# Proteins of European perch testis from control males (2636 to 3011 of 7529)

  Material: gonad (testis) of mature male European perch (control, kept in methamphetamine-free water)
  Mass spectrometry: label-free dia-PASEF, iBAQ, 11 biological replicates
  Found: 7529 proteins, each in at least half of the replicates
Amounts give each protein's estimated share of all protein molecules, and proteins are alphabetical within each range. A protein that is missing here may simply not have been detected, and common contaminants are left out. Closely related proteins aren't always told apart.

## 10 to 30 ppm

| id | protein name |
| --- | --- |
| A0A484C2B9 | CENP-T/Histone H4 histone fold domain-containing protein |
| A0A484C3C8 | P-type Cu(+) transporter |
| A0A484C3W0 | Putative malate dehydrogenase 1B |
| A0A484C445 | Uncharacterized protein |
| A0A484C474 | Ankyrin repeat domain-containing protein 9 |
| A0A484C594 | Coiled-coil domain-containing protein 177 |
| A0A484C733 | RNA helicase |
| A0A484C7Z4 | Carboxylic ester hydrolase |
| A0A484C8M0 | Alpha-galactosidase |
| A0A484C9N7 | Otopetrin 3 |
| A0A484CA20 | Cerebellar degeneration related protein 2 |
| A0A484CAF5 | RRM domain-containing protein |
| A0A484CBF3 | SKI/SNO/DAC domain-containing protein |
| A0A484CBH1 | Potassium channel domain-containing protein |
| A0A484CE95 | SOGA 1/2-like coiled-coil domain-containing protein |
| A0A484CEK9 | BZIP domain-containing protein |
| A0A484CER6 | Amine oxidase |
| A0A484CF37 | Importin N-terminal domain-containing protein |
| A0A484CFE5 | SUEL-type lectin domain-containing protein |
| A0A484CFI8 | Tantalus-like domain-containing protein |
| A0A484CG75 | EMILIN-1 |
| A0A484CGH5 | C2H2-type domain-containing protein |
| A0A484CGV7 | BZIP domain-containing protein |
| A0A484CGW2 | LUC7-like 3 pre-mRNA splicing factor |
| A0A484CHD9 | HMG box domain-containing protein |
| A0A484CHS4 | RalBP1-associated Eps domain-containing protein 1 |
| A0A484CJM7 | Ras-GEF domain-containing protein |
| A0A484CLJ7 | BED-type domain-containing protein |
| A0A484CLQ0 | Protein Z, vitamin K-dependent plasma glycoprotein a |
| A0A484CLW2 | HMG box domain-containing protein |
| A0A484CMX4 | Interleukin enhancer-binding factor 3 homolog |
| A0A484CP06 | RING-type E3 ubiquitin transferase |
| A0A484CQA4 | tRNA (cytosine(34)-C(5))-methyltransferase |
| A0A484CQK7 | Cysteine/serine-rich nuclear protein N-terminal domain-containing protein |
| A0A484CR73 | WD repeat-containing protein 37 |
| A0A484CS26 | G-protein coupled receptors family 1 profile domain-containing protein |
| A0A484CSE6 | Raftlin |
| A0A484CSF4 | RNA helicase |
| A0A484CUF6 | protein kinase C |
| A0A484CUT5 | Deoxyribodipyrimidine photo-lyase |
| A0A484CVD3 | Homeobox domain-containing protein |
| A0A484CVR5 | Mitogen-activated protein kinase kinase kinase |
| A0A484CXP5 | SLAIN motif-containing protein-like |
| A0A484CY44 | Agenet-like domain-containing protein |
| A0A484CYA0 | Caspase-3 |
| A0A484CYY2 | FAD-binding PCMH-type domain-containing protein |
| A0A484CZG7 | Gamma-aminobutyric acid receptor subunit pi |
| A0A484D076 | Ubiquitin carboxyl-terminal hydrolase |
| A0A484D0X9 | Glutaredoxin-2, mitochondrial |
| A0A484D446 | Uncharacterized protein |
| A0A484D4J8 | LIM zinc-binding domain-containing protein |
| A0A484D5C2 | phosphatidylinositol-4,5-bisphosphate 3-kinase |
| A0A484D5K4 | SKICH domain-containing protein |
| A0A484D5V8 | Peroxisomal membrane protein PEX14 |
| A0A484D646 | PiggyBac transposable element-derived protein domain-containing protein |
| A0A484D7G7 | Nuclear receptor subfamily 1 group D member 2 |
| A0A484D7V3 | Ig-like domain-containing protein |
| A0A484D8A3 | SAM domain-containing protein |
| A0A484D8E0 | Myosin motor domain-containing protein |
| A0A484D945 | non-specific serine/threonine protein kinase |
| A0A484DA40 | Hexosyltransferase |
| A0A484DB72 | Uncharacterized protein |
| A0A484DBZ6 | Ectonucleoside triphosphate diphosphohydrolase 3 |
| A0A484DD25 | Ig-like domain-containing protein |
| A0A484DDU4 | LRRCT domain-containing protein |
| A0A484DE15 | Serine/threonine-protein kinase Chk2 |
| A0A484DEA7 | Rho guanine nucleotide exchange factor 28-like |
| A0A484DEX8 | Inositol-pentakisphosphate 2-kinase |
| A0A484DH17 | Sperm microtubule inner protein 1 C-terminal domain-containing protein |
| A0A484DI99 | Tr-type G domain-containing protein |
| A0A484DJ05 | Arf-GAP domain-containing protein |
| A0A484DK28 | IF rod domain-containing protein |
| A0A484DKG3 | RecF/RecN/SMC N-terminal domain-containing protein |
| A0A484DKX2 | Family with sequence similarity 114 member A1 |
| A0A484DL29 | cAMP-dependent protein kinase catalytic subunit alpha |
| A0A484DL93 | Structural maintenance of chromosomes protein 3 |
| A0A484DLY3 | Neuromedin-K receptor |
| A0A484DML7 | BtpA domain containing protein |
| A0A484DMY5 | Casein kinase I isoform gamma-1 |
| A0A484DPC9 | Alpha-ketoglutarate-dependent dioxygenase FTO |
| A0A484DPF7 | DFDF domain-containing protein |
| A0A484DQC9 | Peroxisomal membrane protein PEX16 |
| A0A484DRD4 | Link domain-containing protein |
| A0A6A5DMR8 | RNA transcription, translation and transport factor protein |
| A0A6A5DMV3 | Transmembrane protein 209 |
| A0A6A5DP00 | Fibrinogen C-terminal domain-containing protein |
| A0A6A5DQC4 | Urotensin-2 receptor |
| A0A6A5DQS5 | DDE Tnp4 domain-containing protein |
| A0A6A5DS87 | Transmembrane protein 229B |
| A0A6A5DTS3 | protein-serine/threonine phosphatase |
| A0A6A5DV33 | C2H2-type domain-containing protein |
| A0A6A5DVM5 | Roundabout |
| A0A6A5DWD6 | C-CAP/cofactor C-like domain-containing protein |
| A0A6A5DX35 | Cyclin-dependent kinase 5 activator |
| A0A6A5DXI4 | PH domain-containing protein |
| A0A6A5DXP6 | Proline-rich transmembrane protein 4 |
| A0A6A5DXR8 | 116 kDa U5 small nuclear ribonucleoprotein component |
| A0A6A5DY49 | Protein lin-7 homolog |
| A0A6A5DZ96 | Eukaryotic translation initiation factor 3 subunit I |
| A0A6A5DZS9 | Suppressor of cytokine signaling 2 |
| A0A6A5DZY7 | BAALC binder of MAP3K1 and KLF4 b |
| A0A6A5E037 | Uncharacterized protein |
| A0A6A5E042 | Myosin motor domain-containing protein |
| A0A6A5E1B0 | DDRGK domain-containing protein 1 |
| A0A6A5E319 | Ezrin |
| A0A6A5E393 | Optineurin |
| A0A6A5E3V6 | Peroxisomal trans-2-enoyl-CoA reductase |
| A0A6A5E5S5 | DDB1- and CUL4-associated factor 10 |
| A0A6A5E6E9 | Uncharacterized protein |
| A0A6A5E6Y1 | Uncharacterized protein |
| A0A6A5E749 | Anaphase-promoting complex subunit 4-like WD40 domain-containing protein |
| A0A6A5E8Q3 | polyribonucleotide nucleotidyltransferase |
| A0A6A5E921 | Cyclin-like domain-containing protein |
| A0A6A5EAL2 | AIG1-type G domain-containing protein |
| A0A6A5EAY5 | Endoplasmic reticulum junction formation protein lunapark |
| A0A6A5EBJ3 | Uncharacterized protein |
| A0A6A5EC70 | Centrosomal protein 57kDa-like protein 1 |
| A0A6A5EDX2 | Complement component C6 |
| A0A6A5EE10 | Calponin-homology (CH) domain-containing protein |
| A0A6A5EEL1 | HAT C-terminal dimerisation domain-containing protein |
| A0A6A5EEZ8 | Dynamin-1-like protein |
| A0A6A5EF34 | Alanine--glyoxylate aminotransferase 2, mitochondrial |
| A0A6A5EFG6 | Formin-binding protein 1-like |
| A0A6A5EFP8 | VWFC domain-containing protein |
| A0A6A5EFS3 | ATP-dependent RNA helicase |
| A0A6A5EG31 | BHLH domain-containing protein |
| A0A6A5EGK0 | Uncharacterized protein |
| A0A6A5EGV4 | Large ribosomal subunit protein uL15m |
| A0A6A5EGY8 | Solute carrier family 45 member 4 |
| A0A6A5EHR3 | MHD domain-containing protein |
| A0A6A5EI70 | Ig-like domain-containing protein |
| A0A6A5EIH2 | Uncharacterized protein |
| A0A6A5EIH4 | ALMS motif domain-containing protein |
| A0A6A5EIV1 | hypoxia-inducible factor-proline dioxygenase |
| A0A6A5EJ49 | Sm domain-containing protein |
| A0A6A5EJZ2 | ABC transporter domain-containing protein |
| A0A6A5EK80 | Estrogen receptor beta |
| A0A6A5EL78 | MRH domain-containing protein |
| A0A6A5EM62 | 5'-3' exoribonuclease 1 |
| A0A6A5EM83 | Mitochondrial glutamate carrier 2 |
| A0A6A5ENG8 | Protein THEM6 |
| A0A6A5EP75 | VWFA domain-containing protein |
| A0A6A5EP86 | C2H2-type domain-containing protein |
| A0A6A5EPP6 | small monomeric GTPase |
| A0A6A5EQP4 | BTB domain-containing protein |
| A0A6A5EQP8 | Small monomeric GTPase |
| A0A6A5EQW0 | A to I editase domain-containing protein |
| A0A6A5ERT2 | arginine--tRNA ligase |
| A0A6A5ERZ6 | SNARE-associated protein Snapin |
| A0A6A5ESH1 | Annexin |
| A0A6A5ESK7 | Tyrosine--tRNA ligase |
| A0A6A5ETE2 | Type-4 ice-structuring protein LS-12 |
| A0A6A5ETK3 | Bromo domain-containing protein |
| A0A6A5ETM7 | Uncharacterized protein |
| A0A6A5ETP6 | non-specific serine/threonine protein kinase |
| A0A6A5ETZ7 | RRM domain-containing protein |
| A0A6A5EUQ9 | Splicing factor 3B subunit 1 domain-containing protein |
| A0A6A5EV58 | Small monomeric GTPase |
| A0A6A5EW04 | Uncharacterized protein |
| A0A6A5EW39 | Eukaryotic translation initiation factor 2A |
| A0A6A5EXC9 | Arginine-hydroxylase NDUFAF5, mitochondrial |
| A0A6A5EXN7 | Myb/SANT-like DNA-binding domain-containing protein 4 |
| A0A6A5EZK0 | Uncharacterized protein |
| A0A6A5EZP4 | C2H2-type domain-containing protein |
| A0A6A5F065 | Gap junction protein |
| A0A6A5F0L2 | PPM-type phosphatase domain-containing protein |
| A0A6A5F1F1 | PH domain-containing protein |
| A0A6A5F1L4 | Coiled-coil domain-containing protein 148 |
| A0A6A5F379 | POU domain protein |
| A0A6A5F3Z3 | Inward rectifier potassium channel 2 |
| A0A6A5F5F0 | dipeptidyl-peptidase IV |
| A0A6A5F5T6 | Solute carrier family 25 member 36 |
| A0A6A5F661 | BZIP domain-containing protein |
| A0A6A5F697 | Dystroglycan 1 |
| A0A6A5F6I0 | Ran-binding protein 9 |
| A0A6A5F6J2 | Homeobox domain-containing protein |
| A0A6A5F7G4 | GTP-binding protein 10 |
| A0A6A5F7T1 | C2 NT-type domain-containing protein |
| A0A6A5F7Z9 | Synembryn |
| A0A6A5F8M9 | Carboxypeptidase Q |
| A0A6A5F944 | Immunoglobulin (CD79A) binding protein 1 |
| A0A6A5F977 | Fibrillar collagen NC1 domain-containing protein |
| A0A6A5F9L2 | Splicing factor U2AF subunit |
| A0A6A5FB16 | Nardilysin |
| A0A6A5FBT4 | LEM domain-containing protein |
| A0A6A5FC78 | Cytochrome b-c1 complex subunit Rieske, mitochondrial |
| A0A6A5FCD1 | 39S ribosomal protein L20, mitochondrial |
| A0A6A5FCX5 | Piwi-like protein 1 |
| A0A6A5FCY9 | Retinoblastoma-associated protein A-box domain-containing protein |
| A0A6A5FEC0 | gamma-butyrobetaine dioxygenase |
| A0A6A5FEF0 | Syntaphilin a |
| A0A6A5FEF5 | Otogelin-like protein |
| A0A6A5FEN3 | Guanylate kinase/L-type calcium channel beta subunit domain-containing protein |
| A0A6A5FEP6 | IQ domain-containing protein H |
| A0A6A5FF27 | Protein transport protein SEC61 subunit alpha |
| A0A6A5FFA9 | N-terminal amino-acid N(alpha)-acetyltransferase NatA |
| A0A6A5FFC0 | Small monomeric GTPase |
| A0A6A5FG54 | thioredoxin-disulfide reductase |
| A0A6A5FGQ7 | Coatomer subunit delta |
| A0A6A5FHN8 | calcium/calmodulin-dependent protein kinase |
| A0A6A5FHT4 | DNA damage-binding protein 1 |
| A0A6A5FHU6 | Guanine deaminase |
| A0A6A5FI17 | Microtubule-associated protein 6 homolog |
| A0A6A5FI27 | POU domain protein |
| A0A6A5FI34 | SUEL-type lectin domain-containing protein |
| A0A6A5FIC5 | Dolichol-phosphate mannosyltransferase subunit 1 |
| A0A6A5FIY4 | Platelet-derived growth factor subunit A |
| A0A6A5FIY7 | EGF-like domain-containing protein |
| A0A6A5FJJ2 | GPI transamidase component PIG-T |
| A0A6A5FK25 | Kinesin-like protein KIF1B |
| A0A6A5FLE4 | UTP--glucose-1-phosphate uridylyltransferase |
| A0A6A5FM37 | Platelet-derived growth factor D |
| A0A6A5FME1 | U3 small nucleolar RNA-associated protein 6 homolog |
| A0A6A5FMI6 | AAA+ ATPase domain-containing protein |
| A0A6A5FMT5 | Transketolase |
| A0A6A5FNE7 | proton-translocating NAD(P)(+) transhydrogenase |
| A0A6A5FP67 | G-protein coupled receptors family 1 profile domain-containing protein |
| A0A6A5FPU9 | SH3 domain-containing protein |
| A0A6A5FQD5 | Hsp90 co-chaperone Cdc37 |
| A0A6A5FQF2 | RRM domain-containing protein |
| A0A6A5FQK4 | Ubiquitin carboxyl-terminal hydrolase |
| A0A6A5FQQ8 | Elongator complex protein 4 |
| A0A6A5FQR1 | Ubiquitin-activating enzyme E1 C-terminal domain-containing protein |
| A0A6A5FR63 | serine--tRNA ligase |
| A0A6A5FRP9 | DnaJ homolog subfamily B member 14 |
| A0A6A5FS49 | Eukaryotic translation initiation factor 3 subunit B |
| A0A6A5FS79 | RING-type domain-containing protein |
| A0A6A5FSF6 | Small monomeric GTPase |
| EIF3L | Eukaryotic translation initiation factor 3 subunit L |
| EPR50_G00001170 | LTD domain-containing protein |
| EPR50_G00007530 | Xaa-Pro dipeptidase |
| EPR50_G00022120 | C2H2-type domain-containing protein |
| EPR50_G00025450 | RHD domain-containing protein |
| EPR50_G00028890 | Phosphatidic acid phosphatase type 2/haloperoxidase domain-containing protein |
| EPR50_G00029260 | Ig-like domain-containing protein |
| EPR50_G00040080 | Collagen alpha-1(VII) chain-like |
| EPR50_G00041460 | Ras-associating domain-containing protein |
| EPR50_G00054610 | Uncharacterized protein |
| EPR50_G00054740 | Uncharacterized protein |
| EPR50_G00055320 | Natterin-3-like |
| EPR50_G00056170 | Alpha/beta hydrolase domain-containing protein 17B |
| EPR50_G00057240 | BHLH domain-containing protein |
| EPR50_G00057290 | Myb-like domain-containing protein |
| EPR50_G00058370 | Disintegrin domain-containing protein |
| EPR50_G00067700 | SOGA coiled-coil domain-containing protein |
| EPR50_G00072390 | Adenosine deaminase |
| EPR50_G00079800 | Agrin |
| EPR50_G00087170 | 5'-nucleotidase domain containing 3 |
| EPR50_G00091900 | RING-type domain-containing protein |
| EPR50_G00092070 | WASP like actin nucleation promoting factor a |
| EPR50_G00092840 | Uncharacterized protein |
| EPR50_G00104240 | C2H2-type domain-containing protein |
| EPR50_G00105040 | Uncharacterized protein |
| EPR50_G00106030 | Securin |
| EPR50_G00113190 | Uncharacterized protein |
| EPR50_G00113740 | Ig-like domain-containing protein |
| EPR50_G00130720 | Microtubule-associated protein |
| EPR50_G00131500 | Biliverdin reductase A |
| EPR50_G00132730 | Ig-like domain-containing protein |
| EPR50_G00140720 | PHD-type domain-containing protein |
| EPR50_G00149260 | Shugoshin C-terminal domain-containing protein |
| EPR50_G00156200 | Ig-like domain-containing protein |
| EPR50_G00159990 | C1q domain-containing protein |
| EPR50_G00162740 | Protein kinase domain-containing protein |
| EPR50_G00164060 | Homeobox domain-containing protein |
| EPR50_G00166900 | cholesterol 7-desaturase |
| EPR50_G00171050 | 28S ribosomal protein S2, mitochondrial |
| EPR50_G00172540 | poly(ADP-ribose) glycohydrolase |
| EPR50_G00175710 | Thioredoxin-dependent peroxide reductase, mitochondrial |
| EPR50_G00181620 | SPT3 homolog, SAGA and STAGA complex component |
| EPR50_G00182770 | Serine/threonine protein phosphatase 2A regulatory subunit |
| EPR50_G00193520 | PWWP domain-containing protein |
| EPR50_G00193750 | Amine oxidase domain-containing protein |
| EPR50_G00212880 | Cadherin domain-containing protein |
| EPR50_G00218610 | ERCC4 domain-containing protein |
| EPR50_G00239060 | Uncharacterized protein |
| IL12B | Interleukin-12 subunit beta |
| PFLUV_G00001310 | Aprataxin and PNK-like factor PBZ domain-containing protein |
| PFLUV_G00002750 | Collagen IV NC1 domain-containing protein |
| PFLUV_G00002940 | Mitoferrin |
| PFLUV_G00004940 | SOCS box domain-containing protein |
| PFLUV_G00005700 | Polycystin-1 |
| PFLUV_G00007980 | Paralemmin |
| PFLUV_G00014510 | C-type lectin domain-containing protein |
| PFLUV_G00017200 | Sushi domain-containing protein |
| PFLUV_G00021700 | Trafficking regulator of GLUT4 (SLC2A4) 1a |
| PFLUV_G00021790 | NAD(+) hydrolase SARM1 |
| PFLUV_G00021950 | Elastin |
| PFLUV_G00022370 | Uncharacterized protein |
| PFLUV_G00022540 | hypoxia-inducible factor-proline dioxygenase |
| PFLUV_G00023820 | DUF4585 domain-containing protein |
| PFLUV_G00025490 | Progesterone receptor |
| PFLUV_G00033370 | SEA domain-containing protein |
| PFLUV_G00033400 | DEP domain-containing protein 7 |
| PFLUV_G00039230 | BAR domain-containing protein |
| PFLUV_G00039470 | Protein SHQ1 homolog |
| PFLUV_G00043190 | Tubulin monoglycylase TTLL3-like |
| PFLUV_G00046280 | Migration and invasion inhibitory protein |
| PFLUV_G00047900 | Plakophilin-1 |
| PFLUV_G00053090 | Immunoglobulin subtype domain-containing protein |
| PFLUV_G00053470 | Tubulin alpha chain |
| PFLUV_G00060490 | WH2 domain-containing protein |
| PFLUV_G00061040 | Uncharacterized protein |
| PFLUV_G00061600 | Msx2-interacting protein |
| PFLUV_G00063280 | Uncharacterized protein |
| PFLUV_G00065980 | AT-rich interactive domain-containing protein 3 |
| PFLUV_G00067360 | Disintegrin domain-containing protein |
| PFLUV_G00078450 | KIND domain-containing protein |
| PFLUV_G00078550 | AB hydrolase-1 domain-containing protein |
| PFLUV_G00091980 | Rho guanine nucleotide exchange factor 2 |
| PFLUV_G00092680 | IRS-type PTB domain-containing protein |
| PFLUV_G00092830 | DFDF domain-containing protein |
| PFLUV_G00093130 | ATP-sensitive inward rectifier potassium channel 11 |
| PFLUV_G00093710 | Putative nuclease HARBI1 |
| PFLUV_G00094200 | VPS9 domain-containing protein |
| PFLUV_G00094820 | HAT C-terminal dimerisation domain-containing protein |
| PFLUV_G00101540 | WW domain-containing protein |
| PFLUV_G00101610 | Uncharacterized protein |
| PFLUV_G00102500 | SEA domain-containing protein |
| PFLUV_G00103260 | NEDD4-binding protein 1 |
| PFLUV_G00106360 | C3H1-type domain-containing protein |
| PFLUV_G00107520 | ubiquitinyl hydrolase 1 |
| PFLUV_G00108330 | Plasmalemma vesicle-associated protein |
| PFLUV_G00109050 | Protein kinase domain-containing protein |
| PFLUV_G00115040 | GDT1 family protein |
| PFLUV_G00120140 | Fibroblast growth factor |
| PFLUV_G00121000 | Gap junction protein |
| PFLUV_G00127300 | Neurogenic mastermind-like N-terminal domain-containing protein |
| PFLUV_G00129450 | HTH La-type RNA-binding domain-containing protein |
| PFLUV_G00129730 | protein-tyrosine-phosphatase |
| PFLUV_G00133310 | Uncharacterized protein |
| PFLUV_G00133380 | Uncharacterized protein |
| PFLUV_G00135510 | ATP-dependent RNA helicase DHX30 |
| PFLUV_G00139860 | Gypsy retrotransposon integrase-like protein 1 |
| PFLUV_G00154680 | Granulins domain-containing protein |
| PFLUV_G00154690 | C2H2-type domain-containing protein |
| PFLUV_G00155860 | Aurora kinase A and ninein-interacting protein |
| PFLUV_G00162590 | RNA-binding protein 4.1 |
| PFLUV_G00162730 | Ras-related protein Rab-1A |
| PFLUV_G00162790 | C2H2-type domain-containing protein |
| PFLUV_G00162830 | Acyl-coenzyme A oxidase |
| PFLUV_G00166420 | USP domain-containing protein |
| PFLUV_G00167140 | Galactose-3-O-sulfotransferase 3 |
| PFLUV_G00168710 | Collagen IV NC1 domain-containing protein |
| PFLUV_G00171300 | Cation/H+ exchanger domain-containing protein |
| PFLUV_G00172510 | Microtubule-associated protein |
| PFLUV_G00176510 | Ig-like domain-containing protein |
| PFLUV_G00177650 | protein-ribulosamine 3-kinase |
| PFLUV_G00182780 | Alpha-1 type I collagen |
| PFLUV_G00184390 | IF rod domain-containing protein |
| PFLUV_G00201560 | MADF domain-containing protein |
| PFLUV_G00201640 | Sushi domain-containing protein |
| PFLUV_G00205700 | Myosin motor domain-containing protein |
| PFLUV_G00208280 | C1q domain-containing protein |
| PFLUV_G00209370 | SH3 domain-containing protein |
| PFLUV_G00209410 | G-protein coupled receptors family 2 profile 2 domain-containing protein |
| PFLUV_G00216900 | Cytochrome P450 |
| PFLUV_G00217830 | Galectin |
| PFLUV_G00218780 | Uncharacterized protein |
| PFLUV_G00219060 | NTR domain-containing protein |
| PFLUV_G00221260 | Pentacotripeptide-repeat region of PRORP domain-containing protein |
| PFLUV_G00224260 | Isoaspartyl peptidase/L-asparaginase |
| PFLUV_G00224750 | Srp40 C-terminal domain-containing protein |
| PFLUV_G00228820 | Exocyst complex component Sec6 |
| PFLUV_G00228910 | Phospholipase B1, membrane-associated-like |
| PFLUV_G00239480 | Uncharacterized protein |
| PFLUV_G00240810 | Rho GTPase-activating protein 27 |
| PFLUV_G00244390 | Uncharacterized protein |
| PFLUV_G00245100 | Neurexin/syndecan/glycophorin C domain-containing protein |
| PFLUV_G00249050 | DNA-directed RNA polymerase III subunit RPC4 |
| PFLUV_G00259980 | Synaptonemal complex protein 2 Spt16M-like domain-containing protein |
| PFLUV_G00260480 | MANSC domain-containing protein |
| PFLUV_G00264930 | WH2 domain-containing protein |
| PFLUV_G00277490 | GCM domain-containing protein |
| PFLUV_G00277530 | Uncharacterized protein |
| PFLUV_G00277810 | NACHT-associated domain-containing protein |